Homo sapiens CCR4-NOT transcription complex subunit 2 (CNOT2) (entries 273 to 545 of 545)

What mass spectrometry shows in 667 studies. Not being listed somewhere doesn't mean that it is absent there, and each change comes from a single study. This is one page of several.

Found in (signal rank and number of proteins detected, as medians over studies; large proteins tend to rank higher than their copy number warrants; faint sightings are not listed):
* stem cell-derived islets	no. 2700 of 4700 (1 study)
* pancreatic tumor	no. 3500 of 8200 (2 studies, 2800 to 4200)
* JHOC-5 cells	no. 3200 of 6900 (2 studies, 2500 to 3900)
* P12-ICHIKAWA cells	no. 2300 of 3300 (1 study)
* SIG-M5 cells	no. 3000 of 5800 (1 study)
* ALL-SIL cells	no. 2300 of 3300 (1 study)
* AML blasts	no. 3000 of 5800 (2 studies, 2600 to 3400)
* peripheral blood mononuclear cells	no. 3100 of 6100 (4 studies, 2700 to 4000)
* VCaP cells	no. 3100 of 6300 (2 studies, 2600 to 3700)
* astrocytes (Homo sapiens with Human immunodeficiency virus 1 with Severe acute respiratory syndrome coronavirus 2)	no. 3000 of 5600 (1 study)
* Panc-1 cells	no. 3200 of 6600 (5 studies, 2100 to 4100)
* LOUCY cells	no. 2400 of 3600 (1 study)
* peripheral blood leukemia cells	no. 3000 of 5600 (3 studies, 2300 to 3500)
* JeKo-1 cells	no. 3000 of 5500 (1 study)
* hepatic stellate cells	no. 3200 of 6400 (1 study)
* SaOS-2 cells	no. 3400 of 7000 (1 study)
* KGN cells	no. 2700 of 4600 (2 studies, 2600 to 2800)
* KURAMOCHI cells	no. 2900 of 5100 (1 study)
* SW1463 cells	no. 3700 of 8600 (1 study)
* KG-1 cells	no. 3100 of 6000 (1 study)
* SW480 cells	no. 3400 of 6900 (7 studies, 2400 to 4600)
* A673 cells	no. 3100 of 5900 (2 studies, 2700 to 3500)
* colon	no. 2800 of 4800 (1 study)
* NCI-H1975 cells	no. 3600 of 7900 (1 study)
* cultured cancer cells	no. 3700 of 8300 (1 study)
* KMS-34 cells	no. 2800 of 4700 (1 study)
* osteoblasts	no. 3400 of 7100 (1 study)
* HMC3 cells	no. 3600 of 8100 (2 studies, 3400 to 3900)
* colon cancer cells	no. 3200 of 6100 (1 study)
* epidermis of skin equivalent	no. 2500 of 3700 (1 study)
* MEL202 R625G-DEG cells	no. 3600 of 7900 (1 study)
* NB4 cells	no. 3200 of 6000 (1 study)
* RPTEC/TERT1 cells	no. 2600 of 4000 (1 study)
* THP-1 macrophages	no. 3000 of 5500 (6 studies, 2600 to 3300)
* lentoid bodies	no. 3800 of 8700 (1 study)
* coronary artery endothelial cells	no. 2800 of 4800 (2 studies)
* SK-MEL-28 cells	no. 4300 of 11000 (1 study)
* PLB-985 cells	no. 3200 of 5900 (1 study)
* OVSAHO cells	no. 2900 of 5000 (1 study)
* double-positive cells	no. 3100 of 5800 (1 study)
* CCRF-CEM cells	no. 2500 of 3600 (1 study)
* low-grade serous ovarian carcinoma cell lines	no. 3000 of 5500 (1 study)
* fibroblasts (Homo sapiens with Human betaherpesvirus 5)	no. 3400 of 6900 (1 study)
* K029A cells	no. 3400 of 6600 (1 study)
* neutrophils	no. 2600 of 3900 (2 studies, 1800 to 3400)
* neural stem cells	no. 3800 of 8400 (2 studies, 2900 to 4700)
* OCI-AML5 cells	no. 3200 of 5900 (1 study)
* brain microvascular endothelial cells	no. 3400 of 6500 (2 studies, 3300 to 3400)
* DKFZ-BT66 cells	no. 3100 of 5700 (1 study)
* CaOV3 cells	no. 2900 of 5000 (1 study)
* pericytes (Homo sapiens with Human immunodeficiency virus 1 with Severe acute respiratory syndrome coronavirus 2)	no. 3400 of 6500 (1 study)
* RPMI-8226 cells	no. 3300 of 6200 (2 studies, 3000 to 3600)
* ARPE-19 cells	no. 3400 of 6600 (2 studies, 3100 to 3600)
* LS174T cells	no. 2900 of 4700 (2 studies, 2200 to 3500)
* A1847 cells	no. 2800 of 4400 (1 study)
* SUM159PT cells	no. 3200 of 6000 (4 studies, 2000 to 4200)
* AsPC-1 cells	no. 3100 of 5300 (2 studies, 2600 to 3500)
* neurons	no. 3200 of 5800 (1 study)
* Mono-Mac-6 cells	no. 3200 of 6000 (1 study)
* MelJuSo cells	no. 3400 of 6700 (1 study)
* pericytes (Homo sapiens with Severe acute respiratory syndrome coronavirus 2)	no. 3400 of 6500 (1 study)
* colon goblet cells	no. 3500 of 6800 (1 study)
* CD4+ CAR-T cells	no. 3000 of 5100 (1 study)
* KCNR cells	no. 4000 of 8700 (1 study)
* HD-MB03 cells	no. 2800 of 4300 (2 studies, 2500 to 3100)
* TT cells	no. 3800 of 8100 (1 study)
* fibroblasts (Homo sapiens with human cytomegalovirus)	no. 3400 of 6600 (1 study)
* SW620 cells	no. 3500 of 6800 (3 studies, 2800 to 4300)
* MAST109 cells	no. 4000 of 8700 (1 study)
* iPSC-derived cardiac cells	no. 3500 of 6800 (1 study)
* UM-UC-3 cells	no. 3100 of 5200 (1 study)
* T cells	no. 3100 of 5300 (2 studies, 3000 to 3200)
* granulosa cells	no. 3200 of 5700 (1 study)
* U1 cells (Homo sapiens with Human immunodeficiency virus 1)	no. 3400 of 6400 (1 study)
* WaGa cells (Homo sapiens with Merkel cell polyomavirus)	no. 2700 of 4000 (1 study)
* breast tumor	no. 3300 of 5800 (2 studies, 2500 to 4000)
* MM6 cells	no. 3300 of 5900 (1 study)
* RC-K8 cells	no. 3800 of 7800 (1 study)
* COR-L24 cells	no. 4000 of 8500 (1 study)
* lung	no. 4000 of 8800 (3 studies, 3000 to 4100)
* monocyte-derived mature dendritic cells	no. 2700 of 3900 (1 study)
* H441 cells	no. 3800 of 7700 (2 studies, 3800 to 3900)
* OCI-AML2 cells	no. 3100 of 5200 (2 studies, 3000 to 3300)
* transplanted colon organoids	no. 3000 of 4700 (1 study)
* gastric cancer cell lines	no. 3800 of 7500 (1 study)
* Mast97 cells	no. 4100 of 8700 (1 study)
* Caco-2 cells	no. 3500 of 6300 (2 studies, 3100 to 3900)
* H460 cells	no. 3600 of 6500 (1 study)
* fibroblasts (Homo sapiens with Murine respirovirus)	no. 3800 of 7300 (1 study)
* colorectal tumor	no. 4400 of 10000 (1 study)
* LPS141 cells	no. 3600 of 6600 (1 study)
* iPSC-derived macrophages	no. 3800 of 7200 (2 studies, 3600 to 4000)
* HFFF-TERT fibroblasts (Homo sapiens with Human betaherpesvirus 5)	no. 3700 of 7000 (2 studies, 3400 to 4100)
* tumor pericytes	no. 3300 of 5600 (1 study)
* LNCaP cells	no. 3600 of 6400 (4 studies, 2000 to 4100)
* Caco-2 cells (Homo sapiens with Severe acute respiratory syndrome coronavirus 2)	no. 3800 of 7400 (1 study)
* intestinal epithelial cell monolayers	no. 3300 of 5500 (1 study)
* EBC-1 cells	no. 3800 of 7100 (1 study)
* intestinal organoid monolayers (Homo sapiens with microbial community)	no. 3600 of 6300 (1 study)
* synovial membrane	no. 3700 of 7000 (1 study)
* Calu-3 cells (Homo sapiens with Severe acute respiratory syndrome coronavirus 2)	no. 3900 of 7400 (3 studies, 2100 to 3900)
* MIA PaCa-2 cells	no. 3600 of 6500 (6 studies, 3000 to 5100)
* N/TERT keratinocytes	no. 3100 of 4700 (1 study)
* RCC4 cells	no. 3600 of 6300 (1 study)
* SU.86.86 cells	no. 4000 of 7900 (1 study)
* HK-2 cells (Homo sapiens with Severe acute respiratory syndrome coronavirus 2)	no. 3000 of 4300 (1 study)
* kidney tubules	no. 3200 of 5000 (1 study)
* dermal fibroblasts	no. 3500 of 5800 (5 studies, 1800 to 5100)
* cardiac organoids	no. 3300 of 5100 (2 studies, 2000 to 4600)
* HCCLM3 cells	no. 3500 of 5800 (1 study)
* brain organoids (Homo sapiens with Oropouche virus)	no. 3300 of 5200 (1 study)
* BE(2)-C cells	no. 4000 of 7400 (1 study)
* LM3 cells	no. 3400 of 5300 (1 study)
* iPSC-derived midbrain dopaminergic neurons	no. 3800 of 6800 (2 studies)
* jejunal enterocytes	no. 3700 of 6200 (1 study)
* enteroids	no. 3700 of 6300 (1 study)
* monocyte-derived macrophages	no. 3600 of 5800 (2 studies, 3400 to 3700)
* liver sinusoidal endothelial cells	no. 3900 of 6800 (1 study)
* Burkitt lymphoma tumor	no. 3300 of 4900 (1 study)
* H1299 cells	no. 4100 of 7500 (2 studies, 4000 to 4200)
* U251 cells	no. 3800 of 6500 (2 studies, 3500 to 4100)
* Huh7 cells (Homo sapiens with SARS coronavirus)	no. 3800 of 6500 (1 study)
* primary hepatocytes	no. 3500 of 5400 (2 studies, 3200 to 3800)
* SKM-1 cells	no. 3700 of 6000 (1 study)
* exocrine pancreas	no. 3700 of 5800 (2 studies, 2900 to 4400)
* SK-MEL-2 cells	no. 3900 of 6600 (1 study)
* CD4+CCR6- T cells	no. 3400 of 5000 (1 study)
* esophagus	no. 3700 of 5900 (2 studies, 3700 to 3800)
* GP2d cells	no. 3800 of 6200 (1 study)
* pancreas	no. 3900 of 6300 (2 studies, 3600 to 4100)
* NCI-H2030 cells	no. 3700 of 5600 (2 studies, 3100 to 4300)
* KM12C cells	no. 4000 of 6800 (1 study)
* prostate cancer organoids	no. 4100 of 7100 (1 study)
* HEK293T cells (Homo sapiens with Severe acute respiratory syndrome coronavirus 2)	no. 3600 of 5200 (1 study)
* liver	no. 4000 of 6600 (2 studies, 3900 to 4100)
* articular chondrocytes	no. 4200 of 7200 (1 study)
* iPSC-derived retinal pigment epithelium	no. 4300 of 7600 (1 study)
* SK-N-BE(2) cells (Homo sapiens with Human alphaherpesvirus 3)	no. 3700 of 5600 (1 study)
* KM12SM cells	no. 4100 of 6700 (1 study)
* A549 cells (Homo sapiens with Human adenovirus C serotype 5)	no. 3700 of 5600 (1 study)
* umbilical vein endothelial cells	no. 3900 of 6200 (2 studies, 3500 to 4300)
* jejunal mucosa	no. 4000 of 6400 (1 study)
* anterior lens capsule	no. 3700 of 5500 (1 study)
* KYSE-270 cells	no. 4600 of 8300 (1 study)
* A549-hACE2 cells	no. 4200 of 6700 (1 study)
* liver spheroids	no. 4000 of 5900 (1 study)
* TEX cells	no. 4200 of 6800 (1 study)
* Ewing sarcoma xenograft tumors (Homo sapiens with Mus musculus)	no. 3900 of 5600 (1 study)
* A549-hACE2 cells (Homo sapiens with Severe acute respiratory syndrome coronavirus 2)	no. 4200 of 6700 (1 study)
* iPSC-derived myoblasts	no. 3900 of 5700 (1 study)
* MD55A3 cells	no. 4600 of 7700 (1 study)
* WM239A cells	no. 4500 of 7200 (1 study)
* N/TERT-1 keratinocytes	no. 4400 of 6900 (1 study)
* placenta barrier model	no. 4500 of 7200 (1 study)
* OECM-1 cells	no. 4400 of 6700 (1 study)
* PSN1 cells	no. 5100 of 8900 (1 study)
* thoracic aorta	no. 4500 of 6800 (1 study)
* LNCaP AI cells	no. 4500 of 6700 (1 study)
* skin tumor	no. 4500 of 6500 (1 study)
* liver metastasis	no. 4800 of 7000 (1 study)
* retinal pigment epithelium	no. 4900 of 7100 (1 study)
* skin organoid epidermis	no. 4800 of 7100 (1 study)
* metastatic pancreatic ductal adenocarcinoma tumor	no. 4900 of 7000 (1 study)
* IMR-90 cells	no. 5100 of 7500 (1 study)
* cholangiocytes	no. 5200 of 7500 (1 study)
* head and neck squamous cell carcinoma tumor	no. 5800 of 9200 (1 study)
* prefrontal cortex	no. 5900 of 8500 (1 study)

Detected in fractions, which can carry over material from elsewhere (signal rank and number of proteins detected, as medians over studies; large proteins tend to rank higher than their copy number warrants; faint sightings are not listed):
* HEK293 cells, polysome fractions 11-20	no. 280 of 2300 (1 study)
* HEK293 cells, polysome fractions 9-10	no. 510 of 2900 (1 study)
* HEK293F cells, sucrose cushion pellet	no. 560 of 2000 (1 study)

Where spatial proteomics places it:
* nucleus	U2OS cells, NCI-H1975 cells, SGBS adipocytes
* nucleosol	HCC827 cells, NCI-H322 cells

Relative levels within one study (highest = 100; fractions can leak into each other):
* embryoid bodies 100, induced pluripotent stem cells 89, foreskin fibroblasts 53
* HEL92.1.7 cells 100, SET-2 cells 93, ML-2 cells 92, RS4;11 cells 90, down to SKM-1 cells 47
* K562 cells 100, SK-MEL-147 cells 94, Jurkat cells 90, BLM cells 83, down to NCI-H2030 cells 45

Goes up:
* 22Rv1 prostate cancer cells vs benign RWPE-1 cells, both in MEM, in human 22Rv1 prostate cancer cells vs human RWPE-1 benign prostate epithelial cells: 1.6x (n=3)
* hepatocellular carcinoma tumor vs adjacent non-tumor tissue, in liver tissue from patients with hepatocellular carcinoma: 1.8x (n=124)

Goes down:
* PeS-9 (4 µM, 48 h) vs DMSO vehicle, in human 22Rv1 prostate cancer cells: 1.8x (n=3)
* CR-1-31-B (10 nM, 36 h) vs DMSO, in human A375 melanoma cells: 1.6x (n=4)
* BRAF-inhibitor-resistant A375R vs parental A375, both DMSO-treated, in BRAF-inhibitor-resistant human A375R melanoma cells selected with PLX4032 vs human A375 melanoma cells: 1.6x (n=4)
* cortical organoids (BrainPhys medium) vs undifferentiated iPSCs, in 10-week cortical organoids differentiated from human induced pluripotent stem cells vs human induced pluripotent stem cells (UCLiOO017-A-1 line): 2x (n=3)
* hypoxia (1% O2, 1 week) vs normoxia (21% O2), in human HEK293 wild-type cells: 1.6x (n=3)
* Torin2 (24 h) vs DMSO, in human HMC3 microglial cells: 2x (n=3)
* ionizing radiation-induced senescence vs proliferating cells, in human hTERT RPE-1 retinal pigment epithelial cells: 1.5x (n=4)
* day 7 vs day 0 of differentiation, in human imBMEP-A immortalized bone marrow erythroid progenitor cells: 1.6x (n=8)
* Ngn2-induced neurons (18 days) vs hiPSCs, in human hiPSC-derived Ngn2-induced neurons vs human hiPSCs: 2.3x (n=2)
* day 2 vs day 0 of neuronal differentiation, in H9 human embryonic stem cells differentiating into induced neurons by NGN2 induction: 1.3x (n=2)
* day 4 vs day 0 of neuronal differentiation, in H9 human embryonic stem cells differentiating into induced neurons by NGN2 induction: 1.4x (n=2)
* day 6 vs day 0 of neuronal differentiation, in H9 human embryonic stem cells differentiating into induced neurons by NGN2 induction: 1.4x (n=2)
* day 8 vs day 0 of neuronal differentiation, in H9 human embryonic stem cells differentiating into induced neurons by NGN2 induction: 1.3x (n=2); this study has 2 more such comparisons
* day 40 neurons vs undifferentiated iPSCs, in human iPSC-derived NGN2-induced glial-free excitatory neurons (igNeurons) differentiated from iPSCs: 3.7x (n=3)
* day 7 of neuronal induction vs undifferentiated iPSCs, in human iPSC-derived cells carrying doxycycline-inducible NGN2, cultured feeder-free: 1.7x (n=3)
* day 14 of neuronal induction vs undifferentiated iPSCs, in human iPSC-derived cells carrying doxycycline-inducible NGN2, cultured feeder-free: 2.1x (n=3)
* day 60 vs day 5 of maturation, wild type, in human iPSC-derived cardiomyocytes: 11x (n=3)
* day 60 vs day 5 of maturation, cTnC D65A mutant, in human iPSC-derived cardiomyocytes: 8.5x (n=3)
* day 17 of differentiation vs day 0, in human induced pluripotent stem cells differentiated into keratinocytes in culture: 1.5x (n=5)
* day 7 of differentiation vs day 0 iPSCs, in human Ff-I01 iPSCs differentiated into hepatocyte-like cells in 2D culture: 2x (n=3)
* day 9 of differentiation vs day 0 iPSCs, in human Ff-I01 iPSCs differentiated into hepatocyte-like cells in 2D culture: 1.5x (n=3)
* day 11 of differentiation vs day 0 iPSCs, in human Ff-I01 iPSCs differentiated into hepatocyte-like cells in 2D culture: 1.4x (n=3)
* day 13 of differentiation vs day 0 iPSCs, in human Ff-I01 iPSCs differentiated into hepatocyte-like cells in 2D culture: 1.4x (n=3); this study has 2 more such comparisons
* PMA vs untreated, in SNORD98-inactivated cells, in human K562 cells with SNORD98 gene inactivated: 1.6x (n=4)
* palbociclib (7 days) vs DMSO, in serum-containing medium, in human MDA-MB-231 breast cancer cells: 1.6x (n=2)
* palbociclib (7 days) vs DMSO, serum-free medium for the last 24 h, in human MDA-MB-231 breast cancer cells: 1.4x (n=3)
* 100 nM crenolanib vs DMSO control, in human MOLM-14 acute myeloid leukemia cells: 1.9x (n=3)
* IGF1 supplementation vs none, day 3 of differentiation, in primary human myotubes differentiated in culture from skeletal muscle myoblasts in serum-free medium: 1.8x (n=4)
* IGF1 supplementation vs none, day 7 of differentiation, in primary human myotubes differentiated in culture from skeletal muscle myoblasts in serum-free medium: 1.7x (n=4)
* IGF1 supplementation vs none, day 8 of differentiation, in primary human myotubes differentiated in culture from skeletal muscle myoblasts in serum-free medium: 1.6x (n=4)
* IGF1 supplementation vs none, day 10 of differentiation, in primary human myotubes differentiated in culture from skeletal muscle myoblasts in serum-free medium: 1.7x (n=4); this study has 2 more such comparisons
* 5 uM brequinar (7 days) vs DMSO, in human PaTu-8902 pancreatic cancer cells: 1.4x (n=3)
* 5 uM brequinar (24 h) vs DMSO, in human PaTu-8988T pancreatic cancer cells: 1.4x (n=3)
* day 18 vs day 0 of neuronal induction, 3D culture, in human ReNcell neural stem cells differentiated into neurons: 1.5x (n=2)
* FT671 vs DMSO, undifferentiated, in human SH-SY5Y neuroblastoma cells: 1.5x (n=3)
* retinoic acid in 10% FBS for 6 days vs undifferentiated, in human SH-SY5Y neuroblastoma cells: 1.7x (n=3)
* retinoic acid then retinoic acid plus TPA in 10% FBS for 6 days vs undifferentiated, in human SH-SY5Y neuroblastoma cells: 1.5x (n=3)
* PMA-differentiated M0 macrophages vs undifferentiated THP-1 monocytes, in PMA-differentiated human THP-1 macrophages vs human THP-1 cells: 1.5x (n=3)
* DON vs untreated, in human U1 promonocytic cells latently infected with HIV-1: 1.5x (n=3)
* DON plus prostratin vs untreated, in human U1 promonocytic cells latently infected with HIV-1: 1.6x (n=3)
* DON vs untreated, in human U937 promonocytic cells: 1.4x (n=3)
* DON plus prostratin vs untreated, in human U937 promonocytic cells: 1.3x (n=3)

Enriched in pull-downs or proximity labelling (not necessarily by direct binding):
* RHBDL4 Dap trap vs catalytically dead Ala RHBDL4, in RHBDL4 substrate-trap pull-downs from human cells: quantified only in Dap trap (n=3)
* Sid bait pull-down vs resin without bait, untreated cells, in Sid-bait resin pull-downs from human cultured cells: quantified only in untreated, Sid (n=3)
* Sid bait pull-down vs resin without bait, monensin-treated cells, in Sid-bait resin pull-downs from human cultured cells: quantified only in monensin, Sid (n=3)
* RAF1 catalytic domain-TurboID vs GFP-TurboID, both in full medium, in streptavidin pull-downs of biotinylated proteins from human cells with doxycycline-inducible TurboID fusions: 2.6x (n=3)
* RAF1 catalytic domain-TurboID vs GFP-TurboID, both serum starved for 20 h, in streptavidin pull-downs of biotinylated proteins from human cells with doxycycline-inducible TurboID fusions: 2.2x (n=3)
* RAF1 catalytic domain-TurboID vs GFP-TurboID, both amino acid starved for 30 min, in streptavidin pull-downs of biotinylated proteins from human cells with doxycycline-inducible TurboID fusions: 2.4x (n=3)
* biotin labeling vs no biotin, both after bafilomycin A1 pretreatment, in streptavidin pull-downs from human cells expressing miniTurbo-OPTN-GFP: 8.2x (n=4)
* RNA1.2 sense probe vs antisense probe, in lncRNA RAP-MS pull-downs from human foreskin fibroblasts lytically infected with HCMV Toledo: quantified only in RNA1.2 sense (n=2)
* RNA4.9 sense probe vs antisense probe, in lncRNA RAP-MS pull-downs from human foreskin fibroblasts lytically infected with HCMV Toledo: quantified only in RNA4.9 sense (n=2)
* wild-type TTP-APEX2 pull-down vs GFP-APEX2 pull-down, in streptavidin pull-downs of APEX2-labelled proteins from human HEK293 cells expressing APEX2-fused constructs: 5.5x (n=3)
* cytosolic IDE-TurboID vs MTS-Ova TurboID control, both with biotin, in streptavidin pull-downs of biotinylated proteins from lentivirally transduced human HEK293 cells: 87x (n=4)
* RIPK2-miniTurbo pull-down vs GFP-miniTurbo, both DMSO, in streptavidin pull-downs of miniTurbo proximity labelling in human Flp-In T-REx 293 cells: 2.2x (n=3)
* HA-miniTurboID-DPP9 S730A pull-down vs cells without bait, both with thapsigargin, in streptavidin pull-downs of biotinylated proteins from human HEK293 DPP9 knockout Flp-In T-REx cells: quantified only in mTB-DPP9 S730A bait (n=2)
* GlcNAz labeling vs no GlcNAz, in GlcNAz click-chemistry pull-downs from human HEK293T cells: 5.8x (n=3)
* anti-HA DICER IP vs anti-MYC control IP, both mock-infected, in immunoprecipitates from Dicer-knockout HEK293T cells stably expressing FLAG-HA-tagged human DICER: 6.3x (n=3, technical repeats)
* organic solvent extraction of cross-linked nucleic acid-protein complexes vs total cell lysate, in human 293T cells: 3.9x (n=3)
* BioID-Myc-EYA4 pull-down vs BioID-Myc alone, in streptavidin pull-downs of biotinylated proteins from human HEK293T cells expressing BioID-Myc constructs: 3.1x (n=4)
* wild-type TTP-APEX2 pull-down vs GFP-APEX2 control, in streptavidin pull-downs of APEX2-labelled proteins from doxycycline-induced human HEK293T cells expressing APEX2 fusion constructs: 10x (n=3)
* FLAG-STREP-Elongin-C/MYC-Elongin-B pull-down vs FLAG-STREP empty vector pull-down, in anti-FLAG/STREP affinity purifications from human HEK293T cells: quantified only in Elongin-C bait (n=3)
* anti-DCAF1 pull-down vs IgG pull-down, VPR08 (150)-treated cells, in immunoprecipitates from human JJN3 myeloma cells: 2.1x (n=3)
* BirA-TAZ pull-down vs BirA empty, in streptavidin BioID pull-downs from human LX-2 hepatic stellate cells: quantified only in BirA-TAZ (n=3)
* NDP52 IP vs control IP, both irradiated, in human Group 3 medulloblastoma cells: 2.5x (n=3)
* BirA-KINDLIN3 vs wild type, both with biotin, in streptavidin pull-downs from human NB4 promyelocytic leukemia cells differentiated with ATRA for 7 days: quantified only in BirA-KINDLIN3 + biotin (n=3)
* miniTurbo-mCherry-p62 proximity labelling vs mCherry-p62 without miniTurbo, in streptavidin pull-downs of biotinylated proteins from human RPE1 cells stably expressing mCherry-p62: 2.7x (n=4)
* MCL1 pull-down vs control IgG, in control siRNA cells, in immunoprecipitates from human U2OS cells: quantified only in MCL1 IP, control siRNA (n=3)
* MX2-TurboID fusion vs TurboID released from MX2 (T2A control), no interferon, in streptavidin pull-downs of biotinylated proteins from human U87-MG cells expressing doxycycline-induced MX2 constructs with TurboID: 4.7x (n=4)
* MX2-TurboID fusion vs TurboID released from MX2 (T2A control), both infected with HSV-1, in streptavidin pull-downs of biotinylated proteins from human U87-MG cells expressing doxycycline-induced MX2 constructs with TurboID: 5.3x (n=4)

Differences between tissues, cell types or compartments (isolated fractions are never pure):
* late vs early endosomes, infected without amphotericin B, in Homo sapiens A549 cells: 2.1x lower (n=3)
* fibroblasts vs iPSCs, in Homo sapiens: 1.6x lower (n=3)
* foreskin fibroblasts vs H9 embryonic stem cells, in Homo sapiens: 1.3x lower (n=3)
* nuclear vs cytoplasmic fraction, mock-infected, in Homo sapiens foreskin fibroblasts: 7.1x lower (n=3)
* nuclear fraction vs cytoplasmic fraction, in Homo sapiens HEK293F cells: 1.5x lower (n=4)
* neurites vs somata, wild-type ZNF804A, in Homo sapiens iPSC-derived cortical neurons: 1.8x lower (n=5)
* nucleus vs cytosol, in human neural stem cells: 1.6x lower (n=4)
* PC3 vs 22RV1 cells, both vehicle controls in full medium, in Homo sapiens: 2.3x lower (n=2)

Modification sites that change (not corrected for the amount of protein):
* K321 acetylation (Q9NZN8): HDAC3 knockout with catalytically inactive HDAC3 vs wild type, in human HAP1 cells: 1.7x higher (n=3)
* S126 phosphorylation (Q9NZN8): 10% serum (10 min) vs untreated, in human DLD-1 cells: 2.7x lower (n=4)
* S126 phosphorylation (Q9NZN8): orthochromatic stage vs polychromatophilic stage, in FACS-sorted erythroid cells from in vitro differentiation of human CD34+ hematopoietic stem and progenitor cells: 5.2x lower (n=4)
* S126 phosphorylation (Q9NZN8): LB-100 (4 µM, 12 h) vs untreated, in human SW-480 colorectal adenocarcinoma cells: 1.7x higher (n=4)
* S157 phosphorylation (Q9NZN8): 10% serum (10 min) vs untreated, in human DLD-1 cells: 49x higher (n=4)
* S157 phosphorylation (Q9NZN8): 10% serum (10 min) vs untreated, in human HaCaT cells: 3.2x higher (n=4)
* S157 phosphorylation (Q9NZN8): 10% serum (10 min) vs untreated, in human ML-1 cells: 3.4x higher (n=4)
* S165 phosphorylation (Q9NZN8): hypoxia and glucose deprivation vs normoxia and glucose-replete, in human 5637 bladder cancer cells: 2.2x lower (n=3)
* S165 phosphorylation (Q9NZN8): okadaic acid vs untreated, in human retinal pigment epithelial cells: 2.3x lower (n=3)
* S169 phosphorylation (Q9NZN8): 10% serum (10 min) vs untreated, in human ML-1 cells: 1.8x lower (n=4)
* S170 phosphorylation (Q9NZN8): 10% serum (10 min) vs untreated, in human cardiac myocytes (HCM) in culture: 200x lower (n=4)
* S170 phosphorylation (Q9NZN8): 10% serum (10 min) vs untreated, in human HaCaT cells: 79x lower (n=4)
* S170 phosphorylation (Q9NZN8): 10% serum (10 min) vs untreated, in human ML-1 cells: 1.8x lower (n=4)
* S170 phosphorylation (Q9NZN8): vvDD-IL2 vaccinia virus infection vs mock, in human PANC-1 pancreatic carcinoma cells: 1.6x lower (n=4)
* S170 phosphorylation (Q9NZN8): 10 µM ALGERNON (72 h) vs untreated, in human U251 glioblastoma cells: 2x lower (n=4)
* S242 phosphorylation (Q9NZN8): 10% serum (10 min) vs untreated, in human cardiac myocytes (HCM) in culture: 1.9x lower (n=4)
* S242 phosphorylation (Q9NZN8): orthochromatic stage vs polychromatophilic stage, in FACS-sorted erythroid cells from in vitro differentiation of human CD34+ hematopoietic stem and progenitor cells: 4.7x higher (n=4)
* S90 phosphorylation (Q9NZN8): okadaic acid vs untreated, in human retinal pigment epithelial cells: 1.5x higher (n=3)
* T93 phosphorylation (Q9NZN8): 30 min anti-IgM stimulation vs unstimulated, both with DMSO solvent, in human BL-2 Burkitt lymphoma cells: 2.1x lower (n=2)